Title: NADH:ubiquinone oxidoreductase subunit V3 (NDUFV3), Chlorocebus sabaeus

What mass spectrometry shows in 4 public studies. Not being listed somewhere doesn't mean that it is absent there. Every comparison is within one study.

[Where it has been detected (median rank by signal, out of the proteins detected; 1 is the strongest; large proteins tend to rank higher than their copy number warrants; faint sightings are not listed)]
- COS-7 cells [no. 2300 of 7900 (1 study)]
- Vero E6 cells [no. 2300 of 6100 (1 study)]
- Vero E6 cells (Chlorocebus sabaeus with Severe acute respiratory syndrome coronavirus 2) [no. 2200 of 4400 (3 studies, 2200 to 2600)]